Title: Mouse spleen metabolites 24 hours after cecal ligation and puncture versus sham surgery, with serine gavage (positive-mode LC-MS)

Cecal ligation and puncture (CLP) causes polymicrobial peritonitis and is a standard mouse model of sepsis; sham animals get the same surgery without ligating and puncturing the cecum. All mice received saline and a single dose of imipenem/cilastatin. In this comparison both groups were gavaged with unlabelled L-serine at 6 and 18 hours. Spleens were collected after PBS perfusion at 24 hours and analysed by reversed-phase LC-MS in positive ion mode.

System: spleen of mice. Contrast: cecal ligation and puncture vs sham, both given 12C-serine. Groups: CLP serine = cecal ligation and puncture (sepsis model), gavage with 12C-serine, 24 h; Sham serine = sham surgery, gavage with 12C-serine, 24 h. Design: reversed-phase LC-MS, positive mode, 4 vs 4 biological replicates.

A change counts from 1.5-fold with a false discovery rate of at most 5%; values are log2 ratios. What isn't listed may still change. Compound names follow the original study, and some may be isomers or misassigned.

Of 70 compounds tested, 1 was higher and 2 lower in “CLP serine” than in “Sham serine”.

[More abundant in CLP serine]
• Guanidoacetic acid: +0.9

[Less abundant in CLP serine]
• Carnitine: -0.8
• N-Acetylornithine: -0.7

Guanidinoacetic acid, the precursor of creatine, is higher after CLP, while free carnitine and N-acetylornithine are lower.